Title: Negative-mode metabolites in CD11b-positive spleen cells of Berkeley sickle cell mice versus wild-type mice

CD11b-positive myeloid cells, mostly macrophages and monocytes, were isolated by magnetic beads from collagenase-digested spleens of female mice. The cells were extracted for LC-MS in negative ion mode. Berkeley sickle cell (Berk-ss) mice lack the mouse alpha- and beta-globin genes and carry human transgenes, so they make only human sickle hemoglobin. They develop hemolytic anemia, persistent red-cell destruction by macrophages, and an enlarged spleen, and are compared here with wild-type C57BL/6 mice.

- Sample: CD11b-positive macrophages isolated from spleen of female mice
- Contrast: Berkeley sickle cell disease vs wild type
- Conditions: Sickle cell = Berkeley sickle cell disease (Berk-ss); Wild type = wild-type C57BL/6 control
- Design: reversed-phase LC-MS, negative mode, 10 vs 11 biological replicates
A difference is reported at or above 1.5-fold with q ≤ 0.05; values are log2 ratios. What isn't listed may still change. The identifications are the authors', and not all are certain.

Of 66 compounds tested, none was higher and 1 lower in “Sickle cell” than in “Wild type”.

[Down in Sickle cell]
- 2-Hydroxyglutaric acid or Citramalic acid | -1.3, 10/10 agree

The one feature that passes the test is lower in sickle mice. It is annotated as 2-hydroxyglutarate or citramalate, two isomers that this method cannot tell apart. The spleen of sickle mice is greatly remodelled, so the mix of myeloid cell types in the CD11b-positive fraction may differ from that of wild-type mice.